# A0A287JEY2, Serine hydroxymethyltransferase, Hordeum vulgare

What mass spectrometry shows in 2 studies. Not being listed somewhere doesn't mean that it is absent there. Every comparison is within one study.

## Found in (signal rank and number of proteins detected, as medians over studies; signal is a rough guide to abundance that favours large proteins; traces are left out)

root | #55 of 1900 (1 study)
shoot | #120 of 1800 (1 study)
root tip | #750 of 3900 (1 study)

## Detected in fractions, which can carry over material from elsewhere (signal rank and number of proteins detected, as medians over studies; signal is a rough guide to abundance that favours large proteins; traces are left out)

root tip, chromosome-depleted fraction | #1100 of 4200 (1 study)

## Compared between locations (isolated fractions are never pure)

shoot vs root, untreated [Hordeum vulgare]: 1.6-fold lower (n=3)